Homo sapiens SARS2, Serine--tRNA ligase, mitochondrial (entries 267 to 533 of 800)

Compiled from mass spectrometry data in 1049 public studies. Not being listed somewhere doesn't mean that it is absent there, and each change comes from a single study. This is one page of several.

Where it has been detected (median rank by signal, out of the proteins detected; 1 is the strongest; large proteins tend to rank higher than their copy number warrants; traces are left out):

HSMM-C3 cells  rank 1600 of 4100 (1 study)
MAST109 cells  rank 2400 of 8700 (1 study)
Mast97 cells  rank 2400 of 8700 (1 study)
Flp-In 293 cells  rank 2200 of 7700 (1 study)
HFFF2 cells (Homo sapiens with Human betaherpesvirus 5)  rank 2100 of 6800 (1 study)
MCF7-TR cells  rank 1400 of 3100 (1 study)
primary hepatocytes  rank 1900 of 5400 (2 studies, 1800 to 2000)
BT-549 cells  rank 2000 of 5900 (2 studies, 1400 to 2600)
Huh-7 Lunet cells  rank 1300 of 2700 (1 study)
thyroid gland  rank 1700 of 4100 (2 studies, 1500 to 1800)
Caco-2 cells (Homo sapiens with Severe acute respiratory syndrome coronavirus 2)  rank 1900 of 5100 (4 studies, 1500 to 2000)
Huh1 cells  rank 2000 of 5900 (2 studies, 1500 to 2500)
ovarian tumor  rank 2200 of 7300 (3 studies, 830 to 2700)
AsPC-1 cells  rank 1900 of 5300 (2 studies, 1800 to 2000)
MCF10A cells  rank 2100 of 6300 (7 studies, 1000 to 3100)
testis  rank 1600 of 3900 (2 studies, 1300 to 2000)
HK-2 cells  rank 1800 of 4600 (2 studies, 1600 to 1900)
UMRC-2 cells  rank 1300 of 2400 (1 study)
glioblastoma cells  rank 2100 of 6400 (5 studies, 1600 to 3600)
astrocytes (Homo sapiens with Severe acute respiratory syndrome coronavirus 2)  rank 2000 of 5600 (1 study)
NALM-6 cells  rank 2400 of 8100 (1 study)
motor cortex  rank 1500 of 3000 (1 study)
SW48 cells  rank 1500 of 3400 (1 study)
GP2d cells  rank 2100 of 6200 (1 study)
MOLT-4 cells  rank 2000 of 5600 (2 studies, 1800 to 2100)
K029A cells  rank 2100 of 6300 (1 study)
liver  rank 1800 of 4700 (20 studies, middle half 1500 to 2400)
LGG275 astrocytoma cells  rank 1900 of 5300 (1 study)
stem cell-derived islets  rank 1800 of 4700 (1 study)
pancreatic cancer cell lines  rank 1600 of 3500 (1 study)
lung  rank 2000 of 5800 (5 studies, 1800 to 6200)
VCaP cells  rank 2100 of 6300 (2 studies, 1700 to 2500)
hepatocyte spheroids  rank 1500 of 3200 (3 studies, 980 to 2400)
T47D cells  rank 2000 of 5600 (5 studies, 1000 to 2000)
iPSC-derived microglia  rank 2200 of 6700 (2 studies, 2000 to 2400)
patient-derived tumoroids  rank 2200 of 6600 (1 study)
MDA-MB-468 cells  rank 2100 of 6200 (4 studies, 1300 to 2500)
pancreatic neuroendocrine neoplasm  rank 2200 of 7000 (1 study)
ovarian clear cell carcinoma cells  rank 2100 of 6100 (1 study)
D283 Med cells  rank 2600 of 9600 (1 study)
type 1 skeletal muscle fibers  rank 1200 of 1900 (1 study)
right atrium  rank 2000 of 5200 (2 studies, 1300 to 2700)
adipocytes  rank 1600 of 3700 (2 studies, 1200 to 2100)
iPSC-derived dopaminergic neurons  rank 2500 of 8800 (1 study)
MM.1S cells  rank 2000 of 5600 (8 studies, middle half 1700 to 2400)
skeletal muscle  rank 1600 of 3700 (6 studies, 670 to 2400)
KM12SM cells  rank 2200 of 6700 (1 study)
tumor  rank 2100 of 6200 (1 study)
lymphoma cell lines  rank 2600 of 9100 (1 study)
skin  rank 1800 of 4300 (2 studies, 1700 to 1900)
HFFF2 cells  rank 2200 of 6700 (1 study)
SK-OV-3 cells  rank 1800 of 4400 (4 studies, 1000 to 2400)
skeletal muscle fibers  rank 1300 of 2300 (4 studies, 540 to 1500)
MCF-7 cells  rank 2100 of 5900 (23 studies, middle half 1700 to 2500)
enteroids  rank 2200 of 6300 (1 study)
MO3.13 cells  rank 1500 of 3200 (1 study)
monocytes (Homo sapiens with Zika virus)  rank 1500 of 2800 (1 study)
SCC13 cells  rank 1800 of 4400 (1 study)
left ventricle myocardium  rank 1400 of 2700 (2 studies, 1300 to 1600)
OVCAR-8 cells  rank 2200 of 6300 (2 studies, 1200 to 3200)
KARPAS-45 cells  rank 1600 of 3400 (1 study)
PANC-1 and stellate cell co-culture  rank 1300 of 2200 (1 study)
fibroblasts (Homo sapiens with Human betaherpesvirus 5)  rank 2300 of 6900 (1 study)
OPM-2 cells  rank 2500 of 8100 (1 study)
nasal epithelium ALI culture (Homo sapiens with Severe acute respiratory syndrome coronavirus 2)  rank 1800 of 4300 (1 study)
prostate cancer cells  rank 2500 of 8400 (2 studies, 2200 to 2800)
H1299 cells  rank 2400 of 7500 (2 studies, 2000 to 2900)
LPS141 cells  rank 2300 of 6600 (1 study)
3D bone model  rank 1600 of 3300 (1 study)
SNU-423 cells  rank 2300 of 6600 (1 study)
iPSC-derived cardiomyocyte differentiation culture  rank 1900 of 4400 (1 study)
astrocytes (Homo sapiens with Human immunodeficiency virus 1 with Severe acute respiratory syndrome coronavirus 2)  rank 2100 of 5600 (1 study)
ovarian carcinoma  rank 1900 of 4400 (1 study)
Jurkat cells  rank 2300 of 6500 (15 studies, middle half 1900 to 2600)
teratoma  rank 1700 of 3400 (1 study)
K562 cells  rank 2200 of 5900 (21 studies, middle half 1800 to 2600)
nasal epithelium ALI culture  rank 1900 of 4300 (1 study)
NCI-H660 cells  rank 2800 of 9500 (1 study)
Kasumi-1 cells  rank 1900 of 4500 (3 studies, 990 to 2100)
U1 cells (Homo sapiens with Human immunodeficiency virus 1)  rank 2300 of 6400 (1 study)
brainstem organoids  rank 1600 of 3000 (1 study)
intestinal organoid monolayers (Homo sapiens with microbial community)  rank 2300 of 6300 (1 study)
OVSAHO cells  rank 2000 of 5000 (1 study)
bone marrow mesenchymal progenitor cells  rank 1700 of 3500 (1 study)
MDA-MB-231 cells  rank 2200 of 5600 (23 studies, middle half 1800 to 2600)
NCI-H292 cells  rank 2200 of 6000 (1 study)
ChiPS4 cells  rank 1800 of 3900 (1 study)
22Rv1 cells  rank 2100 of 5200 (7 studies, 1700 to 3100)
LNCaP cells  rank 2000 of 5000 (8 studies, middle half 1100 to 2300)
B-ALL cells  rank 1200 of 1800 (1 study)
brainstem  rank 1800 of 4000 (1 study)
MDA-MB-231-LM2 cells  rank 2200 of 5600 (1 study)
KM12L4a cells  rank 2200 of 5600 (1 study)
RC-K8 cells  rank 2600 of 7800 (1 study)
visceral adipose tissue  rank 1400 of 2300 (1 study)
LUHMES cells  rank 2000 of 4700 (2 studies, 1800 to 2200)
BT40 cells  rank 2000 of 4600 (1 study)
myocardium  rank 1600 of 2800 (1 study)
skin organoid epidermis  rank 2500 of 7100 (1 study)
medulla oblongata  rank 1600 of 2900 (1 study)
tonsil  rank 1800 of 3600 (2 studies, 1300 to 2200)
kidney tubular epithelial cells  rank 2800 of 9200 (1 study)
EBC-1 cells  rank 2500 of 7100 (1 study)
cultured adipocytes  rank 2300 of 6000 (1 study)
HSC-6 cells  rank 1700 of 3200 (1 study)
LNCaP AI cells  rank 2400 of 6700 (1 study)
SUP-T1 cells  rank 1500 of 2700 (2 studies, 1500 to 1600)
olfactory neuroepithelial cells  rank 1600 of 2900 (1 study)
cancer-associated fibroblasts  rank 2400 of 6700 (2 studies, 2200 to 2700)
Panc 10.05 cells  rank 2200 of 5500 (1 study)
lung adenocarcinoma cells  rank 2500 of 7100 (2 studies, 2500 to 2600)
endometrium  rank 1900 of 4000 (1 study)
colon cancer cells  rank 2300 of 6100 (1 study)
pancreatic stellate cells  rank 1900 of 4200 (1 study)
mammary epithelial and breast cancer cell lines  rank 2000 of 4300 (1 study)
Caki-2 cells  rank 1700 of 3300 (1 study)
U2OS cells  rank 2400 of 6400 (15 studies, middle half 1700 to 2800)
SCC-25 cells  rank 1700 of 3300 (1 study)
placental villi (Homo sapiens with Zika virus)  rank 1700 of 3200 (1 study)
THP-1 cells (Homo sapiens with Semliki Forest virus)  rank 2100 of 4900 (1 study)
hepatocytes  rank 1800 of 3500 (7 studies, 1500 to 2200)
HEK293T cells (Homo sapiens with Severe acute respiratory syndrome coronavirus 2)  rank 2200 of 5200 (1 study)
Hs 578T cells  rank 2300 of 5600 (2 studies, 1900 to 2600)
LP-1 cells  rank 2700 of 8100 (1 study)
HBEC3-KT cells  rank 2100 of 4600 (1 study)
SEM cells  rank 2700 of 8100 (1 study)
iPSC-derived neurons  rank 2500 of 6900 (5 studies, 1100 to 2700)
IGROV1 cells  rank 2200 of 5200 (1 study)
AC16 cells  rank 2400 of 6500 (2 studies, 2300 to 2600)
iPSC-derived macrophages  rank 2600 of 7200 (2 studies, 1700 to 3500)
platelets  rank 1900 of 3800 (2 studies, 1200 to 2600)
MelJuSo cells  rank 2200 of 5000 (2 studies, 2000 to 2300)
placental villi  rank 1700 of 3200 (1 study)
mesenchymal stem cells  rank 2600 of 7200 (2 studies, 1800 to 3400)
trophectoderm-like cells  rank 2900 of 8600 (1 study)
esophagus  rank 2400 of 5900 (2 studies, 1800 to 2900)
OV81.2 cells  rank 2600 of 7200 (1 study)
exocrine pancreas parenchyma  rank 2400 of 5900 (1 study)
colorectal tumor  rank 2000 of 4000 (3 studies, 1900 to 3100)
iPSC-derived cortical neurons  rank 2300 of 5500 (2 studies, 2000 to 2600)
T cells  rank 1900 of 3900 (6 studies, 1700 to 2300)
pancreatic tumor epithelium  rank 1800 of 3200 (1 study)
GSC456 glioblastoma stem cells  rank 2600 of 7000 (1 study)
KM12 cells  rank 2300 of 5500 (2 studies, 1900 to 2800)
urothelial tumoroids  rank 1900 of 3800 (1 study)
endothelial colony forming cells  rank 2900 of 8300 (1 study)
pancreatic cancer cells  rank 2500 of 6300 (3 studies, 790 to 2600)
CD8+ CAR-T cells  rank 2500 of 6400 (1 study)
A375 cells  rank 2400 of 6000 (13 studies, middle half 2300 to 2700)
ACHN cells  rank 1900 of 3400 (1 study)
iPSC-derived myoblasts  rank 2400 of 5700 (1 study)
KYSE-270 cells  rank 2900 of 8300 (1 study)
right atrial appendage  rank 2000 of 3900 (1 study)
CD8+ T cells  rank 1500 of 2100 (1 study)
NBL-S cells  rank 2000 of 3900 (1 study)
HAP1 cells  rank 2700 of 7100 (11 studies, middle half 2400 to 3200)
urothelial cells  rank 2800 of 7500 (1 study)
SH-SY5Y cells  rank 2800 of 7500 (12 studies, middle half 2500 to 3000)
THP-1 macrophages (Homo sapiens with Vaccinia virus)  rank 2700 of 7200 (1 study)
HEK293T cells  rank 2400 of 5600 (36 studies, middle half 1700 to 2800)
metastatic pancreatic ductal adenocarcinoma tumor  rank 2700 of 7000 (1 study)
foreskin fibroblasts  rank 2200 of 4900 (2 studies, 1200 to 3300)
451Lu cells  rank 2000 of 4000 (1 study)
A375R cells  rank 2400 of 5600 (1 study)
CuFi-5 cells  rank 1900 of 3700 (1 study)
neural progenitor cells  rank 2600 of 6500 (4 studies, 1100 to 3300)
synovial membrane  rank 2700 of 7000 (1 study)
macrophages  rank 1900 of 3600 (2 studies, 1200 to 2700)
HFFF-TERT fibroblasts (Homo sapiens with Human betaherpesvirus 5)  rank 2700 of 7000 (2 studies, 2700 to 2800)
SU-DIPGXIII cells  rank 1700 of 2600 (1 study)
cortical organoids  rank 2300 of 4900 (3 studies)
NCI-H2030 cells  rank 2500 of 5600 (2 studies, 2000 to 2900)
HUVEC-CS cells  rank 2500 of 5900 (1 study)
heart  rank 2100 of 4200 (3 studies, 1100 to 2200)
A-498 cells  rank 2800 of 7400 (1 study)
BE(2)-C cells  rank 2400 of 5400 (2 studies, 2400 to 2500)
U937 cells  rank 2400 of 5400 (6 studies, 1500 to 2700)
intestinal epithelial cell monolayers  rank 2400 of 5500 (1 study)
colon  rank 2200 of 4400 (6 studies, 1500 to 4400)
ALL-SIL cells  rank 1900 of 3300 (1 study)
DU145 cells  rank 2600 of 6200 (2 studies, 1900 to 3400)
A431/CCKBR cells  rank 2000 of 3500 (1 study)
H460 cells  rank 2300 of 4800 (2 studies, 1800 to 2800)
stem cell-derived cardiomyocyte aggregates  rank 2100 of 4000 (1 study)
synovial fibroblasts  rank 2600 of 6000 (1 study)
H441 cells  rank 2900 of 7600 (3 studies, 2000 to 3000)
rectal cancer  rank 2100 of 4000 (1 study)
Expi293F cells  rank 2000 of 3400 (1 study)
blood platelets  rank 2100 of 4100 (1 study)
skin-derived mast cells  rank 2100 of 4100 (1 study)
soleus muscle  rank 2300 of 4700 (2 studies, 1900 to 2700)
A2780 cells  rank 2600 of 6100 (4 studies, 970 to 2700)
iPSC-derived cardioids  rank 2300 of 4600 (1 study)
mesangial cells  rank 2800 of 6800 (1 study)
urothelial cells (Homo sapiens with BK polyomavirus)  rank 2900 of 7500 (1 study)
fibroblasts  rank 2900 of 7300 (3 studies, 2500 to 4100)
EA.hy926 cells  rank 3000 of 7900 (2 studies, 2700 to 3300)
CD4+ CAR-T cells  rank 2400 of 5100 (1 study)
A1847 cells  rank 2200 of 4400 (1 study)
HUVEC  rank 2900 of 7500 (4 studies, 2000 to 3700)
MDA-MB-415 cells  rank 2200 of 4000 (1 study)
MCF7 and T47D cells  rank 2900 of 7400 (1 study)
dermal lymphatic endothelial cells  rank 2300 of 4600 (1 study)
renal proximal tubular epithelial cells  rank 3000 of 7500 (1 study)
THP-1 cells  rank 2400 of 5100 (15 studies, middle half 2000 to 2700)
LX-2 cells  rank 2900 of 7300 (2 studies, 2400 to 3500)
ACH-3P cells  rank 1700 of 2600 (1 study)
SK-N-SH cells (Homo sapiens with Severe acute respiratory syndrome coronavirus 2)  rank 2300 of 4600 (1 study)
neural stem cell spheroids  rank 1800 of 2600 (1 study)
colorectal adenoma  rank 2500 of 5200 (2 studies, 2000 to 3000)
bone marrow mesenchymal stromal cells  rank 2400 of 4800 (2 studies, 2300 to 2500)
lung tumor  rank 2600 of 5700 (4 studies, 1900 to 4800)
fibroblasts (Homo sapiens with human cytomegalovirus)  rank 2800 of 6600 (1 study)
MIA PaCa-2 cells  rank 2700 of 6100 (8 studies, middle half 2400 to 3400)
dental pulp stem cells  rank 2300 of 4400 (1 study)
SiHa cells (Homo sapiens with Human papillomavirus type 16)  rank 2200 of 3900 (1 study)
KBM-7 cells  rank 3000 of 7500 (1 study)
aortic smooth muscle cells  rank 2500 of 5300 (1 study)
urothelial tumor cells  rank 2100 of 3700 (1 study)
Purkinje cells  rank 2000 of 3400 (1 study)
CCRF-CEM cells  rank 2100 of 3600 (1 study)
bone marrow plasma cells  rank 2500 of 4900 (2 studies, 2400 to 2500)
OMM2.3 cells  rank 2000 of 3300 (1 study)
breast  rank 2800 of 6600 (2 studies, 2000 to 3700)
iPSC-derived midbrain dopaminergic neurons  rank 2900 of 6800 (2 studies, 2500 to 3300)
PEER cells  rank 2000 of 3400 (1 study)
AGS cells  rank 2600 of 5300 (3 studies, 2200 to 2700)
KGN cells  rank 2400 of 4600 (2 studies, 1400 to 3400)
colon mucosa  rank 2000 of 3300 (3 studies, 1900 to 2200)
renal proximal tubular epithelial cells (Homo sapiens with BK polyomavirus)  rank 3100 of 7500 (1 study)
SW1990 cells  rank 3000 of 7000 (1 study)
THP-1 macrophages  rank 2600 of 5500 (6 studies, 1900 to 3100)
keratinocytes  rank 2500 of 4900 (1 study)
trophoblast stem cells  rank 2600 of 5200 (2 studies)
CD3+ T cells  rank 2000 of 3100 (1 study)
HMC3 cells  rank 3200 of 8100 (2 studies, 2300 to 4100)
hTERT RPE-1 cells  rank 3200 of 7800 (2 studies, 2700 to 3600)
olfactory bulb  rank 2100 of 3300 (1 study)
subcutaneous adipose tissue  rank 2300 of 3900 (2 studies, 1300 to 3200)
hippocampal graft (Homo sapiens with Mus musculus)  rank 3200 of 7600 (1 study)
luminal progenitor cells  rank 2800 of 5800 (1 study)
NLF cells  rank 2200 of 3600 (1 study)
podocytes  rank 2000 of 2900 (1 study)
T24 cells  rank 3200 of 7700 (2 studies, 2900 to 3600)
iPSC-derived astrocytes (Homo sapiens with JC polyomavirus)  rank 3200 of 7600 (1 study)
brain endothelial cells  rank 3400 of 8500 (1 study)
kidney organoids  rank 2300 of 3800 (2 studies, 2200 to 2300)
aortic endothelial cells  rank 3400 of 8600 (1 study)
frontal lobe  rank 2000 of 2900 (1 study)
glioblastoma primary cells  rank 2100 of 3200 (1 study)
PNT1A cells  rank 2700 of 5300 (1 study)
bronchoalveolar lavage fluid  rank 2500 of 4600 (1 study)
skin fibroblasts  rank 3000 of 6500 (2 studies, 2100 to 3900)
CD34+ bone marrow cells  rank 2400 of 4100 (1 study)
SK-N-BE(2) cells (Homo sapiens with Human alphaherpesvirus 3)  rank 2800 of 5600 (1 study)
melanoma  rank 3200 of 7300 (3 studies, 130 to 3300)
SK-N-SH cells  rank 2200 of 3300 (1 study)
telencephalic organoids  rank 2900 of 5900 (1 study)
cholangiocytes  rank 3200 of 7500 (1 study)
bronchial epithelial cells  rank 2500 of 4600 (2 studies, 2100 to 2900)
brown adipocytes  rank 2100 of 3100 (1 study)
glioblastoma tumor  rank 2100 of 3100 (1 study)
glioma stem cells  rank 3500 of 8500 (2 studies, 2600 to 4300)
HLE-B3 cells  rank 2600 of 4600 (1 study)
brain microvascular endothelial cells  rank 2600 of 4900 (5 studies, 1700 to 3000)
left atrium  rank 2800 of 5300 (1 study)
QBI-293 cells  rank 3200 of 7000 (1 study)